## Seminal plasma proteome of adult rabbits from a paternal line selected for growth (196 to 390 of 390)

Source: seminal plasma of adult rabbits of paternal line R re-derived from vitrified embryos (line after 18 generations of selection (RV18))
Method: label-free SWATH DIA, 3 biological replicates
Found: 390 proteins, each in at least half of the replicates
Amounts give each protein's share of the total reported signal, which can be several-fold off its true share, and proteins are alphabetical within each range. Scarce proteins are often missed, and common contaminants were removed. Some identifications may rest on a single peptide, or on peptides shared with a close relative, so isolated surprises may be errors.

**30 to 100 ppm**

| symbol | protein |
| --- | --- |
| A0A0C6G5I1 | IgM heavy chain VDJ region |
| ACY1 | N-acyl-aliphatic-L-amino acid amidohydrolase |
| ALDOA | Fructose-bisphosphate aldolase A |
| ANXA1 | Annexin |
| ANXA4 | Annexin |
| APOA1BP | NAD(P)H-hydrate epimerase |
| ARG1 | Arginase-1 |
| ASAH1 | N-acylsphingosine amidohydrolase 1 |
| B3GNT7 | Hexosyltransferase |
| BPGM | Bisphosphoglycerate mutase |
| BPI | Bactericidal permeability-increasing protein |
| BROX | BRO1 domain and CAAX motif containing |
| C9 | Complement component C9 |
| CACYBP | Calcyclin binding protein |
| CARKD | ATP-dependent (S)-NAD(P)H-hydrate dehydratase |
| CD59 | CD59 glycoprotein |
| CFB | Uncharacterized protein |
| COMT | Catechol-O-methyltransferase |
| CRP | Pentaxin |
| CST6 | Cystatin |
| CTSA | Carboxypeptidase |
| CTSF | Cathepsin F |
| CUBN | Cubilin |
| DCTN2 | Dynactin subunit 2 |
| DHRS11 | Dehydrogenase/reductase 11 |
| DPEP2 | Dipeptidase |
| ENPP3 | Ectonucleotide pyrophosphatase/phosphodiesterase 3 |
| G1T569 | Glutathione peroxidase |
| G1T6K0 | Carboxylesterase type B domain-containing protein |
| G1TNC5 | Ig-like domain-containing protein |
| G1U8R2 | 2-iminobutanoate/2-iminopropanoate deaminase |
| GAPDH | Glyceraldehyde-3-phosphate dehydrogenase |
| GAPDHS | Glyceraldehyde-3-phosphate dehydrogenase |
| GLOD4 | Glyoxalase domain containing 4 |
| GSS | Glutathione synthetase |
| GSTO1 | Glutathione S-transferase omega 1 |
| HBB | Hemoglobin, beta (Predicted) |
| HDDC2 | HD domain containing 2 |
| HEXA | Beta-hexosaminidase alpha-subunit |
| IDH1 | Isocitrate dehydrogenase |
| LANCL1 | LanC like 1 |
| LOC100339150 | Serpin domain-containing protein |
| LOC100341882 | Phospholipid scramblase |
| LOC100346772 | Alpha-mannosidase |
| LOC100357474 | Carboxylic ester hydrolase |
| LOC100357917 | Glutathione S-transferase |
| LYZ | Lysozyme C |
| MIF | Macrophage migration inhibitory factor |
| MYO1D | Myosin ID |
| P01879 | Ig alpha chain C region |
| PAFAH2 | Platelet-activating factor acetylhydrolase |
| PDIA6 | Protein disulfide isomerase family A member 6 |
| PDXK | Pyridoxal kinase |
| PGM2 | Phosphoglucomutase 2 |
| PLS1 | Plastin 1 |
| PNLIP | Triacylglycerol lipase |
| PNP | Purine nucleoside phosphorylase |
| PROM1 | Prominin 1 |
| PSMA3 | Proteasome endopeptidase complex |
| PTPA | Serine/threonine-protein phosphatase 2A activator |
| PYGB | Alpha-1,4 glucan phosphorylase |
| Q9N2C2 | Prostaglandin D synthase |
| RNPEP | Arginyl aminopeptidase |
| S100A12 | Protein S100 |
| S100A8 | Protein S100 |
| SEC14L2 | Uncharacterized protein |
| SERPINB1 | Serpin family B member 1 |
| SERPINB6 | Serpin family B member 6 |
| SERPINE2 | Serpin family E member 2 |
| SERPINF2 | Alpha-2-plasmin inhibitor |
| SMPDL3A | Sphingomyelin phosphodiesterase acid like 3A |
| SPAM1 | Hyaluronidase |
| ST13 | Uncharacterized protein |
| STXBP2 | Syntaxin binding protein 2 |
| TIMP1 | Metalloproteinase inhibitor 1 |
| TPP2 | Tripeptidyl peptidase 2 |
| TWF1 | Twinfilin actin binding protein 1 |
| TXNIP | Thioredoxin interacting protein |
| UBA1 | Ubiquitin-like modifier-activating enzyme 1 |
| WDR1 | WD repeat domain 1 |
| YWHAG | Tyrosine 3-monooxygenase/tryptophan 5-monooxygenase activation protein gamma |
| ZAN | Zonadhesin |
| ZPBP2 | Zona pellucida binding protein 2 |

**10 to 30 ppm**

| gene or accession | protein |
| --- | --- |
| A0A1Y1B8C3 | IgG light chain |
| A0A1Y1B9K3 | IgM light chain |
| A0A1Y1B9R9 | IgG heavy chain VDJ region |
| A0A1Y1BBQ1 | IgG heavy chain VDJ region |
| ABCB5 | ATP binding cassette subfamily B member 5 |
| ANXA11 | Annexin A11 |
| ANXA2 | Annexin |
| APOD | Apolipoprotein D |
| B6V9S8 | Chaperonin-containing T-complex polypeptide eta subunit |
| CA6 | Carbonic anhydrase 6 |
| CAMP | Cathelicidin antimicrobial peptide |
| CAPG | Capping actin protein, gelsolin like |
| CES5A | Carboxylic ester hydrolase |
| CNDP2 | Carnosine dipeptidase 2 |
| CTSB | Cathepsin B |
| CTSC | Cathepsin C |
| DAG1 | Dystroglycan 1 |
| DIAPH1 | Diaphanous related formin 1 |
| DPP4 | Dipeptidyl peptidase 4 |
| EEF1G | Elongation factor 1-gamma |
| EGF | Pro-epidermal growth factor |
| ESD | S-formylglutathione hydrolase |
| FAM3D | Family with sequence similarity 3 member D |
| G1SKW5 | Uncharacterized protein |
| G1TGU6 | Uncharacterized protein |
| G1TLA0 | Uncharacterized protein |
| G1TRG9 | Uncharacterized protein |
| G1U0R8 | ABC transporter domain-containing protein |
| G1U679 | Uncharacterized protein |
| G1U6P5 | Ig-like domain-containing protein |
| GLNE2 | Globin E2 |
| GPRC5C | G protein-coupled receptor class C group 5 member C |
| HDHD2 | Haloacid dehalogenase like hydrolase domain containing 2 |
| IPO5 | Importin 5 |
| ISLR | Immunoglobulin superfamily containing leucine rich repeat |
| LDHA | L-lactate dehydrogenase |
| LOC100008810 | Eppin |
| LOC100009551 | Carboxylic ester hydrolase |
| LOC100352491 | C1q domain-containing protein |
| LYZL4 | Lysozyme A |
| MCP2 | Uncharacterized protein |
| MMP7 | Matrix metalloproteinase |
| NIT2 | Nitrilase family member 2 |
| NQO1 | NAD(P)H quinone dehydrogenase 1 |
| NQO2 | N-ribosyldihydronicotinamide:quinone reductase 2 |
| PEPD | Peptidase D |
| PLB1 | Phospholipase B1, membrane-associated |
| PPT1 | Palmitoyl-protein thioesterase 1 |
| PSPH | Phosphoserine phosphatase |
| Q28666 | Alpha-1-antitrypsin |
| Q9TS84 | Ubiquitin-carrier protein |
| RAI1 | Ribonuclease A I1 |
| RPIA | Uncharacterized protein |
| SERPING1 | Plasma protease C1 inhibitor |
| SLC26a3 | Chloride anion exchanger |
| SPINK2 | Uncharacterized protein |
| SPR | Sepiapterin reductase |
| TEX101 | Uncharacterized protein |
| TIGAR | TP53 induced glycolysis regulatory phosphatase |
| TKTL1 | Transketolase like 1 |
| TNC | Tenascin C |
| WARS | Tryptophan--tRNA ligase, cytoplasmic |

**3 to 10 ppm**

| id | name |
| --- | --- |
| A0A0G2JH23 | Uncharacterized protein |
| ART3 | NAD(P)(+)--arginine ADP-ribosyltransferase |
| ATP11A | Phospholipid-transporting ATPase |
| C4orf33 | Chromosome 4 open reading frame 33 |
| CNDP1 | Carnosine dipeptidase 1 |
| CRISP2 | Cysteine rich secretory protein 2 |
| DIABLO | Diablo IAP-binding mitochondrial protein |
| Dmbt1 | Scavenger receptor cysteine-rich domain-containing protein DMBT1 |
| DNPEP | Aspartyl aminopeptidase |
| DPP3 | Dipeptidyl peptidase 3 |
| EFCAB7 | Uncharacterized protein |
| FCGBP | Fc fragment of IgG binding protein |
| FTL | Ferritin light chain |
| G1TVJ7 | Uncharacterized protein |
| G1TZR6 | Uncharacterized protein |
| GBE1 | 1,4-alpha-glucan branching enzyme 1 |
| HBA1 | Alpha-globin 1 |
| LOC100341366 | Phospholipid scramblase |
| LOC100343277 | Kallikrein B2 |
| LOC100346690 | Serpin domain-containing protein |
| LOC100350701 | Alpha-mannosidase |
| LOC103350047 | Uncharacterized protein |
| NANS | Uncharacterized protein |
| PRDX4 | Peroxiredoxin 4 |
| RARRES1 | Retinoic acid receptor responder 1 |
| SERPINA5 | Serpin family A member 5 |
| SLC44A5 | Solute carrier family 44 member 5 |
| SORD | Sorbitol dehydrogenase |
| ST6GALNAC1 | ST6 N-acetylgalactosaminide alpha-2,6-sialyltransferase 1 |
| TKFC | Triokinase and FMN cyclase |

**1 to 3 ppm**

| id | name |
| --- | --- |
| APEH | Acylamino-acid-releasing enzyme |
| G1T2R0 | BPTI/Kunitz inhibitor domain-containing protein |
| GNAI2 | G protein subunit alpha i2 |
| LOC127483781 | Small ubiquitin-related modifier |
| NAP1L4 | Nucleosome assembly protein 1 like 4 |
| P01684 | Ig kappa chain V region 3374 |
| P07467 | Neutrophil antibiotic peptide NP-4 |
| PLBD2 | Phospholipase B-like |
| Q28659 | Fertilin alpha subunit |
| SLC2A3 | Solute carrier family 2, facilitated glucose transporter member 3 |
| SPP1 | Osteopontin |
| VEGFA | Vascular endothelial growth factor A |

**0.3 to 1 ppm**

| id | description |
| --- | --- |
| AGA | Aspartylglucosaminidase |
| C1R | Complement C1r |
| COTL1 | Coactosin like F-actin binding protein 1 |
| G1TIY2 | Ig-like domain-containing protein |
| S100A9 | Protein S100 |
| SOD1 | Superoxide dismutase |

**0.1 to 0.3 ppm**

| gene name | description |
| --- | --- |
| GGCT | Uncharacterized protein |
| SLC14A1 | Urea transporter |